## MLP31 – MLP-like protein 31 in Arabidopsis thaliana [Q941R6]

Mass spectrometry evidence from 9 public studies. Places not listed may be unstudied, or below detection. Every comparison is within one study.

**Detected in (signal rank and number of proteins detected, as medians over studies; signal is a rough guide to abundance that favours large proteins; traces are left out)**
seed	#64 of 1400 (3 studies, 63 to 210)
dry seed	#170 of 2800 (1 study)
whole plant	#2400 of 4900 (3 studies, 1100 to 6000)
leaf	#2300 of 3700 (1 study)

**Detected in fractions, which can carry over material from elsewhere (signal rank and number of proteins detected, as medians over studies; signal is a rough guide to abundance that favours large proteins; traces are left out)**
seed, monosomes	#260 of 6300 (1 study)
seed, polysomes	#420 of 5300 (1 study)

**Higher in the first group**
Cvi-0 vs Col-0, imbibed seeds, monosomal fraction, in seeds of Arabidopsis thaliana accession Cvi-0 vs seeds of Arabidopsis thaliana accession Col-0: 11-fold (n=3)
Cvi-0 vs Col-0, imbibed seeds, polysomal fraction, in seeds of Arabidopsis thaliana accession Cvi-0 vs seeds of Arabidopsis thaliana accession Col-0: 5.8-fold (n=3)
nitrogen starvation vs control with nitrogen, in atg8 nine-gene mutant, in Arabidopsis thaliana plants: 3.2-fold (n=4)

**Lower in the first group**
YFP-AFP2 overexpression vs Col-0 wild type, in dry seeds of Arabidopsis thaliana: 2.4-fold (n=3)
48 h vs 26 h after imbibition, in seeds of Arabidopsis thaliana Col-0: 4.2-fold (n=3)
72 h vs 48 h after imbibition, in seeds of Arabidopsis thaliana Col-0: 3.8-fold (n=3)
imbibed (48 h) vs after-ripened seeds, monosomal fraction, in seeds of Arabidopsis thaliana accession Col-0: 6.3-fold (n=3)
imbibed (48 h) vs freshly harvested seeds, polysomal fraction, in seeds of Arabidopsis thaliana accession Col-0: 6-fold (n=3)